Plasmodium berghei elongation factor 1-beta, putative (PBANKA_0814200)

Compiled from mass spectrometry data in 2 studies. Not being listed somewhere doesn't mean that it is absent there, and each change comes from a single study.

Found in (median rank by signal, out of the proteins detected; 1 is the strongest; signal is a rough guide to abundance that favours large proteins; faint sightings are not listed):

- zygotes — rank 170 of 1200 (1 study)
- salivary gland (Anopheles gambiae with Plasmodium berghei) — rank 1400 of 3000 (1 study)

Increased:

- salivary glands of adult female Anopheles gambiae mosquitoes | Plasmodium berghei infection vs uninfected | quantified only in P. berghei infected (n=3)